Cytosolic neutral trehalase (ntp1) in Schizosaccharomyces pombe

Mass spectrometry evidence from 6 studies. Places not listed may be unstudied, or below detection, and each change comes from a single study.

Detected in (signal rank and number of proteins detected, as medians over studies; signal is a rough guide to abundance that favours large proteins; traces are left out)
  cultured cells | #890 of 2400 (3 studies, 870 to 1100)

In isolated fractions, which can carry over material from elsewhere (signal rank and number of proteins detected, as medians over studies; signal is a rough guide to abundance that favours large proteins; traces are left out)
  cultured cells, culture medium | #770 of 2800 (1 study)

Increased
  thiamine (4 h, slp1 repression) vs 0 h [fission yeast p41-nmt1:slp1 cells grown in EMM]: 1.5× (n=4)
  thiamine (5 h, slp1 repression) vs 0 h [fission yeast p41-nmt1:slp1 cells grown in EMM]: 1.7× (n=4)
  thiamine (6 h, slp1 repression) vs 0 h [fission yeast p41-nmt1:slp1 cells grown in EMM]: 1.9× (n=4)
  phosphate-free medium for 4 h vs before starvation [Schizosaccharomyces pombe whole-cell lysates]: 2.1×
  phosphate-free medium for 8 h vs before starvation [Schizosaccharomyces pombe whole-cell lysates]: 3.1×
  phosphate-free medium for 12 h vs before starvation [Schizosaccharomyces pombe whole-cell lysates]: 3.3×
  phosphate-free medium for 24 h vs before starvation [Schizosaccharomyces pombe whole-cell lysates]: 3.3×
  phosphate starvation for 12 h vs phosphate-replete medium [culture medium of Schizosaccharomyces pombe cells grown in defined synthetic medium for 12 h]: 2.5× (n=3)

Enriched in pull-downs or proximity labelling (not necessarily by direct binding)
  Epe1-GFP pull-down vs untagged control [anti-GFP pull-downs from Schizosaccharomyces pombe cells]: quantified only in Epe1-GFP (n=3)